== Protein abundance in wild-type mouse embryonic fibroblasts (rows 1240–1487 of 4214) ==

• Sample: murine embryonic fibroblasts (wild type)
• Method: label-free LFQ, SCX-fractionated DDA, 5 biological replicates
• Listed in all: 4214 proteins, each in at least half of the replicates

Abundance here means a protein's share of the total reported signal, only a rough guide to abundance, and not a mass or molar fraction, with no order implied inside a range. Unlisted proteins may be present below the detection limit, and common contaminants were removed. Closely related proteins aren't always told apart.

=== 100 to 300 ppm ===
gene name	accession	description
Appl1	Q8K3H0	DCC-interacting protein 13-alpha
Atp6v1h	Q8BVE3	V-type proton ATPase subunit H
Capn1	O35350	Calpain-1 catalytic subunit
Cd44	P15379	CD44 antigen
Ckap5	A2AGT5	Cytoskeleton-associated protein 5
Cyfip1	Q7TMB8	Cytoplasmic FMR1-interacting protein 1
Ddx39a	Q8VDW0	ATP-dependent RNA helicase DDX39A
Dnajc8	Q6NZB0	DnaJ homolog subfamily C member 8
Eftud2	O08810	116 kDa U5 small nuclear ribonucleoprotein component
Eif4g3	Q80XI3	Eukaryotic translation initiation factor 4 gamma 3
Gar1	Q9CY66	H/ACA ribonucleoprotein complex subunit 1
Gfus	P23591	GDP-L-fucose synthase
Gyg1	Q9R062	Glycogenin-1
Itga6	Q61739	Integrin alpha-6
Lclat1	Q3UN02	Lysocardiolipin acyltransferase 1
Luc7l2	Q7TNC4	Putative RNA-binding protein Luc7-like 2
Mix23	Q8R3Q6	Protein MIX23
Mlec	Q6ZQI3	Malectin
Patl1	Q3TC46	Protein PAT1 homolog 1
Prpf8	Q99PV0	Pre-mRNA-processing-splicing factor 8
Qki	Q9QYS9	KH domain-containing RNA-binding protein QKI
Rab5a	Q9CQD1	Ras-related protein Rab-5A
Rock2	P70336	Rho-associated protein kinase 2
Spcs2	Q9CYN2	Signal peptidase complex subunit 2
Srp19	Q9D7A6	Signal recognition particle 19 kDa protein
Srsf5	O35326	Serine/arginine-rich splicing factor 5
Tbcb	Q9D1E6	Tubulin-folding cofactor B
Tomm22	Q9CPQ3	Mitochondrial import receptor subunit TOM22 homolog
Tomm70	Q9CZW5	Mitochondrial import receptor subunit TOM70
Tpr	F6ZDS4	Nucleoprotein TPR
Ttc3	O88196	E3 ubiquitin-protein ligase TTC3
Ube2h	P62257	Ubiquitin-conjugating enzyme E2 H

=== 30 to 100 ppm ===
symbol	accession	protein
Abi1	Q8CBW3	Abl interactor 1
Acadsb	Q9DBL1	Short/branched chain specific acyl-CoA dehydrogenase, mitochondrial
Aldh9a1	Q9JLJ2	4-trimethylaminobutyraldehyde dehydrogenase
Ap1m1	P35585	AP-1 complex subunit mu-1
Ap3d1	O54774	AP-3 complex subunit delta-1
Arf5	P84084	ADP-ribosylation factor 5
Arhgap17	Q3UIA2	Rho GTPase-activating protein 17
Arih1	Q9Z1K5	E3 ubiquitin-protein ligase ARIH1
Arl1	P61211	ADP-ribosylation factor-like protein 1
Arl6ip5	Q8R5J9	PRA1 family protein 3
Asl	Q91YI0	Argininosuccinate lyase
Atg7	Q9D906	Ubiquitin-like modifier-activating enzyme ATG7
Atxn2l	Q7TQH0	Ataxin-2-like protein
Bag3	Q9JLV1	BAG family molecular chaperone regulator 3
Bpnt1	Q9Z0S1	3'(2'),5'-bisphosphate nucleotidase 1
Bub3	Q9WVA3	Mitotic checkpoint protein BUB3
Bzw2	Q91VK1	eIF5-mimic protein 1
Cad	B2RQC6	Multifunctional protein CAD
Cat	P24270	Catalase
Cbx5	Q61686	Chromobox protein homolog 5
Ccdc47	Q9D024	PAT complex subunit CCDC47
Cisd1	Q91WS0	CDGSH iron-sulfur domain-containing protein 1
Clpp	O88696	ATP-dependent Clp protease proteolytic subunit, mitochondrial
Col11a1	Q61245	Collagen alpha-1(XI) chain
Col6a1	Q04857	Collagen alpha-1(VI) chain
Commd9	Q8K2Q0	COMM domain-containing protein 9
Cops2	P61202	COP9 signalosome complex subunit 2
Cops4	O88544	COP9 signalosome complex subunit 4
Cops5	O35864	COP9 signalosome complex subunit 5
Cpne3	Q8BT60	Copine-3
Cpped1	Q8BFS6	Serine/threonine-protein phosphatase CPPED1
Cyrib	Q921M7	CYFIP-related Rac1 interactor B
Czib	Q8BHG2	CXXC motif containing zinc binding protein
Dbnl	Q62418	Drebrin-like protein
Ddah2	Q99LD8	Putative hydrolase DDAH2
Ddt	O35215	D-dopachrome decarboxylase
Ddx21	Q9JIK5	Nucleolar RNA helicase 2
Ddx3y	Q62095	ATP-dependent RNA helicase DDX3Y
Dek	Q7TNV0	Protein DEK
Dlg1	Q811D0	Disks large homolog 1
Dnajc10	Q9DC23	DnaJ homolog subfamily C member 10
Dnajc13	G3X922	DnaJ heat shock protein family (Hsp40) member C13
Dnajc3	Q91YW3	DnaJ homolog subfamily C member 3
Dock7	Q8R1A4	Dedicator of cytokinesis protein 7
Dpm1	O70152	Dolichol-phosphate mannosyltransferase subunit 1
Drg1	P32233	Developmentally-regulated GTP-binding protein 1
Dync1i1	O88485	Cytoplasmic dynein 1 intermediate chain 1
Eea1	Q8BL66	Early endosome antigen 1
Eif4g2	G3XA17	Eukaryotic translation initiation factor 4 gamma 2
Eif6	O55135	Eukaryotic translation initiation factor 6
Emc8	O70378	ER membrane protein complex subunit 8
Epb41l3	Q9WV92	Band 4.1-like protein 3
Exoc5	Q3TPX4	Exocyst complex component 5
Fam98b	Q80VD1	Protein FAM98B
Farp1	F8VPU2	FERM, ARHGEF and pleckstrin domain-containing protein 1
Farsa	Q8C0C7	Phenylalanine--tRNA ligase alpha subunit
Fblim1	Q71FD7	Filamin-binding LIM protein 1
Fbln2	P37889	Fibulin-2
Fhl3	Q9R059	Four and a half LIM domains protein 3
Frmd4a	Q8BIE6	FERM domain-containing protein 4A
Fxr1	Q61584	RNA-binding protein FXR1
Gatd3	Q9D172	Glutamine amidotransferase-like class 1 domain-containing protein 3, mitochondrial
Gba1	P17439	Lysosomal acid glucosylceramidase
Gcsh	Q91WK5	Glycine cleavage system H protein, mitochondrial
Get3	O54984	ATPase GET3
Glb1	P23780	Beta-galactosidase
Glrx	Q9QUH0	Glutaredoxin-1
Gna11	P21278	Guanine nucleotide-binding protein subunit alpha-11
Gnpnat1	Q9JK38	Glucosamine 6-phosphate N-acetyltransferase
Gpd2	Q64521	Glycerol-3-phosphate dehydrogenase, mitochondrial
Gps1	Q99LD4	COP9 signalosome complex subunit 1
Gpx8	Q9D7B7	Probable glutathione peroxidase 8
Grb2	Q60631	Growth factor receptor-bound protein 2
Grhpr	Q91Z53	Glyoxylate reductase/hydroxypyruvate reductase
Gsk3b	Q9WV60	Glycogen synthase kinase-3 beta
Hdgfl2	Q3UMU9	Hepatoma-derived growth factor-related protein 2
Hmgcs1	Q8JZK9	Hydroxymethylglutaryl-CoA synthase, cytoplasmic
Hs1bp3	Q3TC93	HCLS1-binding protein 3
Ide	Q9JHR7	Insulin-degrading enzyme
Isoc1	Q91V64	Isochorismatase domain-containing protein 1
Itm2b	O89051	Integral membrane protein 2B
Itpa	Q9D892	Inosine triphosphate pyrophosphatase
Ivd	Q9JHI5	Isovaleryl-CoA dehydrogenase, mitochondrial
Jpt2	Q6PGH2	Jupiter microtubule associated homolog 2
Jup	Q02257	Junction plakoglobin
Kgd4	Q9CQX8	Alpha-ketoglutarate dehydrogenase component 4
Klc1	O88447	Kinesin light chain 1
Ktn1	Q61595	Kinectin
Lamtor3	O88653	Ragulator complex protein LAMTOR3
Lamtor5	Q9D1L9	Ragulator complex protein LAMTOR5
Limd2	Q8BGB5	LIM domain-containing protein 2
Lrrfip1	Q3UZ39	Leucine-rich repeat flightless-interacting protein 1
Lsm6	P62313	U6 snRNA-associated Sm-like protein LSm6
Lyz2	P08905	Lysozyme C-2
Macroh2a2	Q8CCK0	Core histone macro-H2A.2
Man2a1	P27046	Alpha-mannosidase 2
Man2b2	O54782	Epididymis-specific alpha-mannosidase
Map2k2	Q63932	Dual specificity mitogen-activated protein kinase kinase 2
Mcam	Q8R2Y2	Cell surface glycoprotein MUC18
Mpeg1	A1L314	Macrophage-expressed gene 1 protein
Mprip	Q5SWZ5	Myosin phosphatase Rho-interacting protein
Mrpl46	Q9EQI8	Large ribosomal subunit protein mL46
Mtch2	Q791V5	Mitochondrial carrier homolog 2
Mthfd1	Q922D8	C-1-tetrahydrofolate synthase, cytoplasmic
Mvk	Q9R008	Mevalonate kinase
Mycbp	Q9EQS3	c-Myc-binding protein
Myh11	O08638	Myosin-11
Myo1b	P46735	Unconventional myosin-Ib
Myo5a	Q99104	Unconventional myosin-Va
Naa50	Q6PGB6	N-alpha-acetyltransferase 50
Nagk	Q9QZ08	N-acetyl-D-glucosamine kinase
Nasp	Q99MD9	Nuclear autoantigenic sperm protein
Ndufa10	Q99LC3	NADH dehydrogenase [ubiquinone] 1 alpha subcomplex subunit 10, mitochondrial
Ndufa2	Q9CQ75	NADH dehydrogenase [ubiquinone] 1 alpha subcomplex subunit 2
Ndufb3	Q9CQZ6	NADH dehydrogenase [ubiquinone] 1 beta subcomplex subunit 3
Ndufb9	Q9CQJ8	NADH dehydrogenase [ubiquinone] 1 beta subcomplex subunit 9
Ndufs2	Q91WD5	NADH dehydrogenase [ubiquinone] iron-sulfur protein 2, mitochondrial
Ndufs3	Q9DCT2	NADH dehydrogenase [ubiquinone] iron-sulfur protein 3, mitochondrial
Ndufs6	P52503	NADH dehydrogenase [ubiquinone] iron-sulfur protein 6, mitochondrial
Nfu1	Q9QZ23	NFU1 iron-sulfur cluster scaffold homolog, mitochondrial
Nit2	Q9JHW2	Omega-amidase NIT2
Nln	Q91YP2	Neurolysin, mitochondrial
Nomo1	Q6GQT9	BOS complex subunit NOMO1
Nsf	P46460	Vesicle-fusing ATPase
Nucb2	P81117	Nucleobindin-2
Nup93	Q8BJ71	Nuclear pore complex protein Nup93
Ogdhl	B2RXT3	2-oxoglutarate dehydrogenase-like, mitochondrial
Oxnad1	Q8VE38	Oxidoreductase NAD-binding domain-containing protein 1
Oxsr1	Q6P9R2	Serine/threonine-protein kinase OSR1
Pabpn1	Q8CCS6	Polyadenylate-binding protein 2
Parp3	Q3ULW8	Protein mono-ADP-ribosyltransferase PARP3
Pawr	Q925B0	PRKC apoptosis WT1 regulator protein
Pbxip1	Q3TVI8	Pre-B-cell leukemia transcription factor-interacting protein 1
Pdlim2	Q8R1G6	PDZ and LIM domain protein 2
Pepd	Q11136	Xaa-Pro dipeptidase
Pfdn4	Q3UWL8	Prefoldin subunit 4
Pfn2	Q9JJV2	Profilin-2
Pgm2	Q7TSV4	Phosphopentomutase
Pgm3	Q9CYR6	Phosphoacetylglucosamine mutase
Phpt1	Q9DAK9	14 kDa phosphohistidine phosphatase
Pin4	Q9CWW6	Peptidyl-prolyl cis-trans isomerase NIMA-interacting 4
Plpbp	Q9Z2Y8	Pyridoxal phosphate homeostasis protein
Plxnb2	B2RXS4	Plexin-B2
Pmm2	Q9Z2M7	Phosphomannomutase 2
Pofut1	Q91ZW2	GDP-fucose protein O-fucosyltransferase 1
Ppp1r14b	Q62084	Protein phosphatase 1 regulatory subunit 14B
Ppp1r18	Q8BQ30	Phostensin
Ppp3r1	Q63810	Calcineurin subunit B type 1
Prmt5	Q8CIG8	Protein arginine N-methyltransferase 5
Prpf40a	Q9R1C7	Pre-mRNA-processing factor 40 homolog A
Prps2	Q9CS42	Ribose-phosphate pyrophosphokinase 2
Prrc1	Q3UPH1	Protein PRRC1
Psmd5	Q8BJY1	26S proteasome non-ATPase regulatory subunit 5
Psme3	P61290	Proteasome activator complex subunit 3
Ptgr1	Q91YR9	Prostaglandin reductase 1
Pycr2	Q922Q4	Pyrroline-5-carboxylate reductase 2
Rab8a	P55258	Ras-related protein Rab-8A
Rab9a	Q9R0M6	Ras-related protein Rab-9A
Rae1	Q8C570	mRNA export factor
Ranbp3	Q9CT10	Ran-binding protein 3
Rap1gds1	E9Q912	Rap1 GTPase-GDP dissociation stimulator 1
Rap2b	P61226	Ras-related protein Rap-2b
Rbm14	Q8C2Q3	RNA-binding protein 14
Rbms2	Q8VC70	RNA-binding motif, single-stranded-interacting protein 2
Rheb	Q921J2	GTP-binding protein Rheb
Rhoc	Q62159	Rho-related GTP-binding protein RhoC
Rock1	P70335	Rho-associated protein kinase 1
Rps6kb1	Q8BSK8	Ribosomal protein S6 kinase beta-1
Safb	D3YXK2	Scaffold attachment factor B1
Sbds	P70122	Ribosome maturation protein SBDS
Sec24b	Q80ZX0	SEC24 homolog B, COPII coat complex component
Selenof	Q9ERR7	Selenoprotein F
Septin8	Q8CHH9	Septin-8
Serpine1	P22777	Plasminogen activator inhibitor 1
Sf1	Q64213	Splicing factor 1
Sf3a1	Q8K4Z5	Splicing factor 3A subunit 1
Sf3a2	Q62203	Splicing factor 3A subunit 2
Sf3b1	Q99NB9	Splicing factor 3B subunit 1
Snrnp200	Q6P4T2	U5 small nuclear ribonucleoprotein 200 kDa helicase
Snrpa1	P57784	U2 small nuclear ribonucleoprotein A'
Snrpc	Q62241	U1 small nuclear ribonucleoprotein C
Snrpe	P62305	Small nuclear ribonucleoprotein E
Snrpf	P62307	Small nuclear ribonucleoprotein F
Snx6	Q6P8X1	Sorting nexin-6
Soat1	Q61263	Sterol O-acyltransferase 1
Sos1	Q62245	Son of sevenless homolog 1
Specc1	Q5SXY1	Cytospin-B
Srp14	P16254	Signal recognition particle 14 kDa protein
Srp54	P14576	Signal recognition particle subunit SRP54
Srp72	F8VQC1	Signal recognition particle subunit SRP72
Srrm1	Q52KI8	Serine/arginine repetitive matrix protein 1
Ssrp1	Q08943	FACT complex subunit SSRP1
Stom	P54116	Stomatin
Stx7	O70439	Syntaxin-7
Suclg2	Q9Z2I8	Succinate--CoA ligase [GDP-forming] subunit beta, mitochondrial
Swap70	Q6A028	Switch-associated protein 70
Sympk	Q80X82	Symplekin
Synpo	E9Q3E2	Synaptopodin
Tgfb1i1	Q62219	Transforming growth factor beta-1-induced transcript 1 protein
Tmed4	Q8R1V4	Transmembrane emp24 domain-containing protein 4
Tnpo2	Q99LG2	Transportin-2
Tns1	E9Q0S6	Tensin-1
Tomm34	Q9CYG7	Mitochondrial import receptor subunit TOM34
Tppp3	Q9CRB6	Tubulin polymerization-promoting protein family member 3
Tra2b	P62996	Transformer-2 protein homolog beta
Trim25	Q61510	E3 ubiquitin/ISG15 ligase TRIM25
Trmt112	Q9DCG9	Multifunctional methyltransferase subunit TRM112-like protein
U2surp	Q6NV83	U2 snRNP-associated SURP motif-containing protein
Ubp1	Q811S7	Upstream-binding protein 1
Ubqln2	Q9QZM0	Ubiquilin-2
Ugp2	Q91ZJ5	UTP--glucose-1-phosphate uridylyltransferase
Uqcrfs1	Q9CR68	Cytochrome b-c1 complex subunit Rieske, mitochondrial
Vps4b	P46467	Vacuolar protein sorting-associated protein 4B
Yap1	P46938	Transcriptional coactivator YAP1
Ykt6	Q9CQW1	Synaptobrevin homolog YKT6
Zw10	O54692	Centromere/kinetochore protein zw10 homolog